Title: Actin-related protein 2/3 complex subunit 5 (ARPC5) in Bos taurus [Q3SYX9]

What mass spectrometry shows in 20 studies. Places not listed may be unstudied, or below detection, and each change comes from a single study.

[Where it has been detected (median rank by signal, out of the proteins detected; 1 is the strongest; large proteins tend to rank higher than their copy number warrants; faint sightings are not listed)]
• milk somatic cells; #260 of 1500 (1 study)
• MDBK cells; #490 of 3100 (1 study)
• MDBK cells (Bos taurus with Caprine alphaherpesvirus 1); #520 of 3100 (1 study)
• testis; #650 of 4400 (1 study)
• endometrial epithelial cells; #530 of 1700 (1 study)
• submandibular gland; #760 of 3100 (1 study)
• peripheral blood lymphocytes; #700 of 1900 (1 study)
• oocytes; #540 of 840 (1 study)
• blastocyst; #1000 of 2300 (1 study)
• kidney; #1500 of 5200 (1 study)
• anterior pituitary; #1600 of 3800 (1 study)
• 8-12 cell embryo; #1100 of 1600 (1 study)
• cumulus cells; #1200 of 2100 (1 study)
• granulosa cells; #1800 of 4100 (1 study)
• rumen epithelium; #1700 of 3000 (1 study)
• sperm; #1500 of 2500 (1 study)
• arcuate nucleus; #2100 of 4300 (1 study)
• myoblasts; #2700 of 4800 (1 study)

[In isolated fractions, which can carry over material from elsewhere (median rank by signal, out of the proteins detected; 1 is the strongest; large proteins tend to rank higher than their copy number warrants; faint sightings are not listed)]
• ovarian medulla, decellularized extracellular matrix; #470 of 2200 (1 study)
• ovarian cortex, decellularized extracellular matrix; #550 of 1900 (1 study)
• oviduct, decellularized extracellular matrix; #710 of 2500 (1 study)

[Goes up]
• estrous cycle day 8-12 vs day 5-7, in corpus luteum of German Fleckvieh dairy cows: 1.6-fold (n=8)
• conventional differentiation medium vs undifferentiated myoblasts in myoblast medium, in primary bovine myoblast lines derived from skeletal muscle and expanded in culture: 1.7-fold (n=2)

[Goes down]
• heat inactivation after EV depletion vs heat inactivation before EV depletion, in small extracellular vesicles isolated by ultracentrifugation from foetal bovine serum: 1.6-fold (n=3)